Drosophila melanogaster eIF4G2 – Eukaryotic translation initiation factor 4G2, isoform A [Q9VCH1]

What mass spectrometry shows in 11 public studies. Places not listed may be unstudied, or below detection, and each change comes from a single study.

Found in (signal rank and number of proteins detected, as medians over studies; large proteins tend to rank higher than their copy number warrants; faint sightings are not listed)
* testis | no. 230 of 5700 (1 study)
* prepupa | no. 1600 of 6900 (1 study)
* S2R+ cells | no. 1500 of 4200 (1 study)
* larva | no. 1900 of 5000 (1 study)
* head | no. 3000 of 6200 (2 studies, 2500 to 3600)

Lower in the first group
* fat body of third instar Drosophila melanogaster larvae | POLγ exonuclease-deficient mtDNA mutator vs tamas wild-type control | 1.7-fold (n=4)
* dissected guts of adult female Drosophila melanogaster | P. entomophila infection (16 h) vs uninfected | 2-fold (n=5)

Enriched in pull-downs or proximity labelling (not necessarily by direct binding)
* NeutrAvidin pull-downs of biotinylated proteins from fat body of Drosophila melanogaster larvae 6 h after wing imaginal disc ablation | Golgi Mgat2-TurboID vs cytosolic V5-TurboID labeling | 2.7-fold (n=3)
* anti-GFP pull-downs from ovaries of transgenic Drosophila melanogaster flies | Hrp48-GFP pull-down vs GFP alone | quantified only in Hrp48 (n=3)
* anti-GFP pull-downs from salivary glands of third instar Drosophila melanogaster larvae | MIM-Emerald pull-down vs yw control pull-down | 5.4-fold (n=4)
* streptavidin pull-downs from testes lysates of Drosophila expressing GFP nanobody-TurboID | Cmb:GFP with GFP nanobody-TurboID vs flies without Cmb:GFP | 3.7-fold (n=3)